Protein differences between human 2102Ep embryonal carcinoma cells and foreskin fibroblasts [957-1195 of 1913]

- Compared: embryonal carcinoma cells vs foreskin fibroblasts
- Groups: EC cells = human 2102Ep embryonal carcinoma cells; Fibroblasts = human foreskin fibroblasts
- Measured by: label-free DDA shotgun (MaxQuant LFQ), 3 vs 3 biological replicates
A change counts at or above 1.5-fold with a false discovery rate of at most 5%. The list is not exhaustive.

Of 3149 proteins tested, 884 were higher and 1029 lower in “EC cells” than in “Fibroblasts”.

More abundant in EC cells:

| Symbol | Protein id | Protein name | Fold change |
| --- | --- | --- | --- |
| NSFL1C | Q9UNZ2 | NSFL1 cofactor p47 | 2.7-fold |
| LRPPRC | P42704 | Leucine-rich PPR motif-containing protein, mitochondrial | 2.6-fold |
| RBM12 | Q9NTZ6 | RNA-binding protein 12 | 2.6-fold |
| CSTF1 | Q05048 | Cleavage stimulation factor subunit 1 | 2.6-fold |
| OAT | P04181 | Ornithine aminotransferase, mitochondrial | 2.6-fold |
| BTF3L4 | Q96K17 | Transcription factor BTF3 homolog 4 | 2.6-fold |
| SERBP1 | Q8NC51 | SERPINE1 mRNA-binding protein 1 | 2.6-fold |
| DDX42 | Q86XP3 | ATP-dependent RNA helicase DDX42 | 2.6-fold |
| SNRPB2 | P08579 | U2 small nuclear ribonucleoprotein B'' | 2.6-fold |
| TRAP1 | Q12931 | Heat shock protein 75 kDa, mitochondrial | 2.6-fold |
| HDAC2 | Q92769 | Histone deacetylase 2 | 2.6-fold |
| SF3B6 | Q9Y3B4 | Splicing factor 3B subunit 6 | 2.6-fold |
| SMARCB1 | Q12824 | SWI/SNF-related matrix-associated actin-dependent regulator of chromatin subfamily B member 1 | 2.6-fold |
| DNAJC8 | O75937 | DnaJ homolog subfamily C member 8 | 2.6-fold |
| DPY30 | Q9C005 | Protein dpy-30 homolog | 2.6-fold |
| QTRT1 | Q9BXR0 | Queuine tRNA-ribosyltransferase catalytic subunit 1 | 2.6-fold |
| GNL3 | Q9BVP2 | Guanine nucleotide-binding protein-like 3 | 2.6-fold |
| PPWD1 | Q96BP3 | Peptidylprolyl isomerase domain and WD repeat-containing protein 1 | 2.6-fold |
| FUS | P35637 | RNA-binding protein FUS | 2.6-fold |
| ACP1 | P24666 | Low molecular weight phosphotyrosine protein phosphatase | 2.6-fold |
| NCL | P19338 | Nucleolin | 2.6-fold |
| TEX10 | Q9NXF1 | Testis-expressed protein 10 | 2.6-fold |
| SNU13 | P55769 | NHP2-like protein 1 | 2.5-fold |
| HAGH | Q16775 | Hydroxyacylglutathione hydrolase, mitochondrial | 2.5-fold |
| PRPF40A | O75400 | Pre-mRNA-processing factor 40 homolog A | 2.5-fold |
| TTLL12 | Q14166 | Tubulin--tyrosine ligase-like protein 12 | 2.5-fold |
| LYPLA2 | O95372 | Acyl-protein thioesterase 2 | 2.5-fold |
| HNRNPU | Q00839 | Heterogeneous nuclear ribonucleoprotein U | 2.5-fold |
| NUDC | Q9Y266 | Nuclear migration protein nudC | 2.5-fold |
| HNRNPA1 | P09651 | Heterogeneous nuclear ribonucleoprotein A1 | 2.5-fold |
| DDX19A/DDX19B | Q9NUU7 | ATP-dependent RNA helicase DDX19A | 2.5-fold |
| AKAP8 | O43823 | A-kinase anchor protein 8 | 2.5-fold |
| NOL10 | Q9BSC4 | Nucleolar protein 10 | 2.5-fold |
| IDE | P14735 | Insulin-degrading enzyme | 2.5-fold |
| WDR3 | Q9UNX4 | WD repeat-containing protein 3 | 2.5-fold |
| ZNF326 | Q5BKZ1 | DBIRD complex subunit ZNF326 | 2.5-fold |
| NHP2 | Q9NX24 | H/ACA ribonucleoprotein complex subunit 2 | 2.5-fold |
| LRRC40 | Q9H9A6 | Leucine-rich repeat-containing protein 40 | 2.5-fold |
| PHB1 | P35232 | Prohibitin 1 | 2.5-fold |
| RBM10 | P98175 | RNA-binding protein 10 | 2.5-fold |
| LSM12 | Q3MHD2 | Protein LSM12 | 2.5-fold |
| PDXDC1 | Q6P996 | Pyridoxal-dependent decarboxylase domain-containing protein 1 | 2.5-fold |
| GAR1 | Q9NY12 | H/ACA ribonucleoprotein complex subunit 1 | 2.5-fold |
| FBL | P22087 | rRNA 2'-O-methyltransferase fibrillarin | 2.5-fold |
| ATRX | P46100 | Transcriptional regulator ATRX | 2.5-fold |
| EIF3G | O75821 | Eukaryotic translation initiation factor 3 subunit G | 2.5-fold |
| ENOPH1 | Q9UHY7 | Enolase-phosphatase E1 | 2.4-fold |
| CUL1 | Q13616 | Cullin-1 | 2.4-fold |
| SRRM2 | Q9UQ35 | Serine/arginine repetitive matrix protein 2 | 2.4-fold |
| GART | P22102 | Trifunctional purine biosynthetic protein adenosine-3 | 2.4-fold |
| NDUFAB1 | O14561 | Acyl carrier protein, mitochondrial | 2.4-fold |
| TUBB2B | Q9BVA1 | Tubulin beta-2B chain | 2.4-fold |
| BSG | P35613 | Basigin | 2.4-fold |
| GFM1 | Q96RP9 | Elongation factor G, mitochondrial | 2.4-fold |
| SRRM1 | Q8IYB3 | Serine/arginine repetitive matrix protein 1 | 2.4-fold |
| STAU1 | O95793 | Double-stranded RNA-binding protein Staufen homolog 1 | 2.4-fold |
| ENAH | Q8N8S7 | Protein enabled homolog | 2.4-fold |
| PPP6R3 | Q5H9R7 | Serine/threonine-protein phosphatase 6 regulatory subunit 3 | 2.4-fold |
| ENO1 | P06733 | Alpha-enolase | 2.4-fold |
| TFCP2 | Q12800 | Alpha-globin transcription factor CP2 | 2.4-fold |
| NOP58 | Q9Y2X3 | Nucleolar protein 58 | 2.4-fold |
| IMPDH2 | P12268 | Inosine-5'-monophosphate dehydrogenase 2 | 2.4-fold |
| HSP90AB1 | P08238 | Heat shock protein HSP 90-beta | 2.4-fold |
| SUPV3L1 | Q8IYB8 | ATP-dependent RNA helicase SUPV3L1, mitochondrial | 2.4-fold |

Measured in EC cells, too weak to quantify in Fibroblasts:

| Gene | Accession | Name | Replicates detected |
| --- | --- | --- | --- |
| TRMT1L | Q7Z2T5 | tRNA (guanine(27)-N(2))-dimethyltransferase | 3/3 |
| TOE1 | Q96GM8 | Target of EGR1 protein 1 | 3/3 |
| RBPMS2 | Q6ZRY4 | RNA-binding protein with multiple splicing 2 | 3/3 |
| PITHD1 | Q9GZP4 | PITH domain-containing protein 1 | 3/3 |
| SLC6A6 | P31641 | Sodium- and chloride-dependent taurine transporter | 3/3 |
| NSA2 | O95478 | Ribosome biogenesis protein NSA2 homolog | 3/3 |
| CYRIB | Q9NUQ9 | CYFIP-related Rac1 interactor B | 3/3 |
| GINS4 | Q9BRT9 | DNA replication complex GINS protein SLD5 | 3/3 |
| SMARCE1 | Q969G3 | SWI/SNF-related matrix-associated actin-dependent regulator of chromatin subfamily E member 1 | 3/3 |
| NUFIP2 | Q7Z417 | FMR1-interacting protein NUFIP2 | 3/3 |
| SLC29A1 | Q99808 | Equilibrative nucleoside transporter 1 | 3/3 |
| TRIM24 | O15164 | Transcription intermediary factor 1-alpha | 3/3 |
| KRR1 | Q13601 | KRR1 small subunit processome component homolog | 3/3 |
| USP48 | Q86UV5 | Ubiquitin carboxyl-terminal hydrolase 48 | 3/3 |
| LRWD1 | Q9UFC0 | Leucine-rich repeat and WD repeat-containing protein 1 | 3/3 |
| BABAM1 | Q9NWV8 | BRISC and BRCA1-A complex member 1 | 3/3 |
| PDCD2L | Q9BRP1 | Programmed cell death protein 2-like | 3/3 |
| PAK1IP1 | Q9NWT1 | p21-activated protein kinase-interacting protein 1 | 3/3 |
| ZNF638 | Q14966 | Zinc finger protein 638 | 3/3 |
| PUS1 | Q9Y606 | Pseudouridylate synthase 1 homolog | 3/3 |
| SDAD1 | Q9NVU7 | Protein SDA1 homolog | 3/3 |
| DNM3 | Q9UQ16 | Dynamin-3 | 3/3 |
| CTR9 | Q6PD62 | RNA polymerase-associated protein CTR9 homolog | 3/3 |
| PLCG1 | P19174 | 1-phosphatidylinositol 4,5-bisphosphate phosphodiesterase gamma-1 | 3/3 |
| ALPG/ALPP | P10696 | Alkaline phosphatase, germ cell type | 3/3 |
| UTP25 | Q68CQ4 | U3 small nucleolar RNA-associated protein 25 homolog | 3/3 |
| LARS2 | Q15031 | Leucine--tRNA ligase, mitochondrial | 3/3 |
| PRIM1 | P49642 | DNA primase small subunit | 3/3 |
| WDR46 | O15213 | WD repeat-containing protein 46 | 3/3 |
| ABHD11 | Q8NFV4 | sn-1-specific diacylglycerol lipase ABHD11 | 3/3 |
| ITSN1 | Q15811 | Intersectin-1 | 3/3 |
| PPP4R3A | Q6IN85 | Serine/threonine-protein phosphatase 4 regulatory subunit 3A | 3/3 |
| ESF1 | Q9H501 | ESF1 homolog | 3/3 |
| NCAPG | Q9BPX3 | Condensin complex subunit 3 | 3/3 |
| DPH2 | Q9BQC3 | 2-(3-amino-3-carboxypropyl)histidine synthase subunit 2 | 3/3 |
| PRPF38B | Q5VTL8 | Pre-mRNA-splicing factor 38B | 3/3 |
| TRIM33 | Q9UPN9 | E3 ubiquitin-protein ligase TRIM33 | 3/3 |
| MCRIP1 | C9JLW8 | Mapk-regulated corepressor-interacting protein 1 | 3/3 |
| ZNF483 | Q8TF39 | Zinc finger protein 483 | 3/3 |
| UBE2T | Q9NPD8 | Ubiquitin-conjugating enzyme E2 T | 3/3 |
| CCNB1 | P14635 | G2/mitotic-specific cyclin-B1 | 3/3 |
| STXBP2 | Q15833 | Syntaxin-binding protein 2 | 3/3 |
| OS9 | Q13438 | Protein OS-9 | 3/3 |
| POLD2 | P49005 | DNA polymerase delta subunit 2 | 3/3 |
| MRPL50 | Q8N5N7 | Large ribosomal subunit protein mL50 | 3/3 |
| PPL | O60437 | Periplakin | 3/3 |

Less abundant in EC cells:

| Symbol | Accession | Protein | Fold change |
| --- | --- | --- | --- |
| KAT7 | O95251 | Histone acetyltransferase KAT7 | 3.1-fold |
| POFUT2 | Q9Y2G5 | GDP-fucose protein O-fucosyltransferase 2 | 3.1-fold |
| ESD | P10768 | S-formylglutathione hydrolase | 3.1-fold |
| DPP4 | P27487 | Dipeptidyl peptidase 4 | 3.1-fold |
| ME1 | P48163 | NADP-dependent malic enzyme | 3.1-fold |
| PRKRA | O75569 | Interferon-inducible double-stranded RNA-dependent protein kinase activator A | 3.1-fold |
| AK1 | P00568 | Adenylate kinase isoenzyme 1 | 3.1-fold |
| FIS1 | Q9Y3D6 | Mitochondrial fission 1 protein | 3.1-fold |
| DBI | P07108 | Acyl-CoA-binding protein | 3.1-fold |
| ARHGEF10 | O15013 | Rho guanine nucleotide exchange factor 10 | 3.1-fold |
| DCTD | P32321 | Deoxycytidylate deaminase | 3.1-fold |
| CAPG | P40121 | Macrophage-capping protein | 3-fold |
| FKBP10 | Q96AY3 | Peptidyl-prolyl cis-trans isomerase FKBP10 | 3-fold |
| GLT8D1 | Q68CQ7 | Glycosyltransferase 8 domain-containing protein 1 | 3-fold |
| VAMP3/VAMP2 | Q15836 | Vesicle-associated membrane protein 3 | 3-fold |
| HP1BP3 | Q5SSJ5 | Heterochromatin protein 1-binding protein 3 | 3-fold |
| NAGLU | P54802 | Alpha-N-acetylglucosaminidase | 3-fold |
| SERPINB6 | P35237 | Serpin B6 | 3-fold |
| VKORC1 | Q9BQB6 | Vitamin K epoxide reductase complex subunit 1 | 3-fold |
| LAMTOR2 | Q9Y2Q5 | Ragulator complex protein LAMTOR2 | 3-fold |
| SH3BGRL | O75368 | Adapter SH3BGRL | 3-fold |
| CNP | P09543 | 2',3'-cyclic-nucleotide 3'-phosphodiesterase | 3-fold |
| MFSD10 | Q14728 | Major facilitator superfamily domain-containing protein 10 | 3-fold |
| SOD2 | P04179 | Superoxide dismutase [Mn], mitochondrial | 3-fold |
| COMMD2 | Q86X83 | COMM domain-containing protein 2 | 3-fold |
| PEPD | P12955 | Xaa-Pro dipeptidase | 3-fold |
| ACADVL | P49748 | Very long-chain specific acyl-CoA dehydrogenase, mitochondrial | 2.9-fold |
| PCCA | P05165 | Propionyl-CoA carboxylase alpha chain, mitochondrial | 2.9-fold |
| AKT1 | P31749 | RAC-alpha serine/threonine-protein kinase | 2.9-fold |
| SURF4 | O15260 | Surfeit locus protein 4 | 2.9-fold |
| DDAH1 | O94760 | N(G),N(G)-dimethylarginine dimethylaminohydrolase 1 | 2.9-fold |
| SCYL1 | Q96KG9 | N-terminal kinase-like protein | 2.9-fold |
| ERGIC1 | Q969X5 | Endoplasmic reticulum-Golgi intermediate compartment protein 1 | 2.9-fold |
| DDAH2 | O95865 | Putative hydrolase DDAH2 | 2.9-fold |
| CDK5RAP3 | Q96JB5 | CDK5 regulatory subunit-associated protein 3 | 2.9-fold |
| MYL1/MYL3 | P05976 | Myosin light chain 1/3, skeletal muscle isoform | 2.9-fold |
| COTL1 | Q14019 | Coactosin-like protein | 2.9-fold |
| CTSL | P07711 | Procathepsin L | 2.8-fold |
| FKBP11 | Q9NYL4 | Peptidyl-prolyl cis-trans isomerase FKBP11 | 2.8-fold |
| COMMD10 | Q9Y6G5 | COMM domain-containing protein 10 | 2.8-fold |
| ACAA1 | P09110 | 3-ketoacyl-CoA thiolase, peroxisomal | 2.8-fold |
| DCTN2 | Q13561 | Dynactin subunit 2 | 2.8-fold |
| PLIN3 | O60664 | Perilipin-3 | 2.8-fold |
| PEA15 | Q15121 | Astrocytic phosphoprotein PEA-15 | 2.8-fold |
| PCYOX1 | Q9UHG3 | Prenylcysteine oxidase 1 | 2.8-fold |
| MCU | Q8NE86 | Calcium uniporter protein, mitochondrial | 2.8-fold |
| AKR7A2 | O43488 | Aflatoxin B1 aldehyde reductase member 2 | 2.8-fold |
| SEPTIN11 | Q9NVA2 | Septin-11 | 2.8-fold |
| CAPN1 | P07384 | Calpain-1 catalytic subunit | 2.8-fold |
| SYPL1 | Q16563 | Synaptophysin-like protein 1 | 2.8-fold |
| GATD1 | Q8NB37 | Glutamine amidotransferase-like class 1 domain-containing protein 1 | 2.8-fold |
| PDLIM5 | Q96HC4 | PDZ and LIM domain protein 5 | 2.7-fold |
| TRIOBP | Q9H2D6 | TRIO and F-actin-binding protein | 2.7-fold |
| RAP1A | P62834 | Ras-related protein Rap-1A | 2.7-fold |
| ITGB5 | P18084 | Integrin beta-5 | 2.7-fold |
| DYNC1LI2 | O43237 | Cytoplasmic dynein 1 light intermediate chain 2 | 2.7-fold |
| ANXA7 | P20073 | Annexin A7 | 2.7-fold |
| CTSZ | Q9UBR2 | Cathepsin Z | 2.7-fold |
| MRPL9 | Q9BYD2 | Large ribosomal subunit protein bL9m | 2.7-fold |
| SQSTM1 | Q13501 | Sequestosome-1 | 2.7-fold |
| CALD1 | Q05682 | Caldesmon | 2.7-fold |
| SPCS1 | Q9Y6A9 | Signal peptidase complex subunit 1 | 2.7-fold |
| PBXIP1 | Q96AQ6 | Pre-B-cell leukemia transcription factor-interacting protein 1 | 2.7-fold |
| S100A16 | Q96FQ6 | Protein S100-A16 | 2.7-fold |

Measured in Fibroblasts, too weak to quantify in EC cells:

| Gene | Accession | Protein | Replicates detected |
| --- | --- | --- | --- |
| ANTXR1 | Q9H6X2 | Anthrax toxin receptor 1 | 3/3 |
| DGLUCY | Q7Z3D6 | D-glutamate cyclase, mitochondrial | 3/3 |
| ARMC10 | Q8N2F6 | Armadillo repeat-containing protein 10 | 3/3 |
| ACSF3 | Q4G176 | Malonate--CoA ligase ACSF3, mitochondrial | 3/3 |
| FAS | P25445 | Tumor necrosis factor receptor superfamily member 6 | 3/3 |
| TAOK1/TAOK3 | Q7L7X3 | Serine/threonine-protein kinase TAO1 | 3/3 |
| ACACB | O00763 | Acetyl-CoA carboxylase 2 | 3/3 |
| AK5 | Q9Y6K8 | Adenylate kinase isoenzyme 5 | 3/3 |
| FAM91A1 | Q658Y4 | Protein FAM91A1 | 3/3 |
| VPS26B | Q4G0F5 | Vacuolar protein sorting-associated protein 26B | 3/3 |
| GNB4 | Q9HAV0 | Guanine nucleotide-binding protein subunit beta-4 | 3/3 |
| MIPEP | Q99797 | Mitochondrial intermediate peptidase | 3/3 |
| SNX17 | Q15036 | Sorting nexin-17 | 3/3 |
| ITFG1 | Q8TB96 | T-cell immunomodulatory protein | 3/3 |
| RIN1 | Q13671 | Ras and Rab interactor 1 | 3/3 |
| PHLDB1 | Q86UU1 | Pleckstrin homology-like domain family B member 1 | 3/3 |
| SELENOF | O60613 | Selenoprotein F | 3/3 |
| NAPRT | Q6XQN6 | Nicotinate phosphoribosyltransferase | 3/3 |
| TEAD1/TEAD3 | P28347 | Transcriptional enhancer factor TEF-1 | 3/3 |
| OSBPL1A | Q9BXW6 | Oxysterol-binding protein-related protein 1 | 3/3 |
| STK4 | Q13043 | Serine/threonine-protein kinase 4 | 3/3 |
| TAP1 | Q03518 | Antigen peptide transporter 1 | 3/3 |
| PLEKHO2 | Q8TD55 | Pleckstrin homology domain-containing family O member 2 | 3/3 |
| NUMB | P49757 | Protein numb homolog | 3/3 |
| FN3KRP | Q9HA64 | Ketosamine-3-kinase | 3/3 |
| HSPA12A | O43301 | Heat shock 70 kDa protein 12A | 3/3 |
| LZTFL1 | Q9NQ48 | Leucine zipper transcription factor-like protein 1 | 3/3 |
| VPS53 | Q5VIR6 | Vacuolar protein sorting-associated protein 53 homolog | 3/3 |
| ATP9A | O75110 | Probable phospholipid-transporting ATPase IIA | 3/3 |
| ADIRF | Q15847 | Adipogenesis regulatory factor | 3/3 |
| CCDC93 | Q567U6 | Coiled-coil domain-containing protein 93 | 3/3 |
| EMC6 | Q9BV81 | ER membrane protein complex subunit 6 | 3/3 |
| DIAPH2 | O60879 | Protein diaphanous homolog 2 | 3/3 |
| EXOC2 | Q96KP1 | Exocyst complex component 2 | 3/3 |
| IFIT5 | Q13325 | Interferon-induced protein with tetratricopeptide repeats 5 | 3/3 |
| RPS6KA3 | P51812 | Ribosomal protein S6 kinase alpha-3 | 3/3 |
| SRR | Q9GZT4 | Serine racemase | 3/3 |
| PXK | Q7Z7A4 | PX domain-containing protein kinase-like protein | 3/3 |
| TRIM47 | Q96LD4 | E3 ubiquitin-protein ligase TRIM47 | 3/3 |
| FUT8 | Q9BYC5 | Alpha-(1,6)-fucosyltransferase | 3/3 |
| SPR | P35270 | Sepiapterin reductase | 3/3 |
| SFRP2 | Q96HF1 | Secreted frizzled-related protein 2 | 3/3 |
| MRPS33 | Q9Y291 | Small ribosomal subunit protein mS33 | 3/3 |
| ITGB3 | P05106 | Integrin beta-3 | 3/3 |
| NEXN | Q0ZGT2 | Nexilin | 3/3 |
| CERCAM | Q5T4B2 | Inactive glycosyltransferase 25 family member 3 | 3/3 |
| COL3A1 | P02461 | Collagen alpha-1(III) chain | 3/3 |
| USP4 | Q13107 | Ubiquitin carboxyl-terminal hydrolase 4 | 3/3 |
| ZFYVE21 | Q9BQ24 | Zinc finger FYVE domain-containing protein 21 | 3/3 |
| BPHL | Q86WA6 | Serine hydrolase BPHL | 3/3 |
| GNAI1 | P63096 | Guanine nucleotide-binding protein G(i) subunit alpha-1 | 3/3 |
| CHMP2A | O43633 | Charged multivesicular body protein 2a | 3/3 |
| GOLIM4 | O00461 | Golgi integral membrane protein 4 | 3/3 |
| SHC1 | P29353 | SHC-transforming protein 1 | 3/3 |
| ATL1 | Q8WXF7 | Atlastin-1 | 3/3 |
| MICU2 | Q8IYU8 | Calcium uptake protein 2, mitochondrial | 3/3 |
| ABR | Q12979 | Active breakpoint cluster region-related protein | 3/3 |
| DHRS1 | Q96LJ7 | Dehydrogenase/reductase SDR family member 1 | 3/3 |
| ECHDC1 | Q9NTX5 | Ethylmalonyl-CoA decarboxylase | 3/3 |
| RNF13 | O43567 | E3 ubiquitin-protein ligase RNF13 | 3/3 |
| RC3H2/RC3H1 | Q9HBD1 | Roquin-2 | 3/3 |
| EXOC8 | Q8IYI6 | Exocyst complex component 8 | 3/3 |
| LRCH3 | Q96II8 | DISP complex protein LRCH3 | 3/3 |
| TSPAN4 | O14817 | Tetraspanin-4 | 3/3 |
| ABCF2 | Q9UG63 | ATP-binding cassette sub-family F member 2 | 3/3 |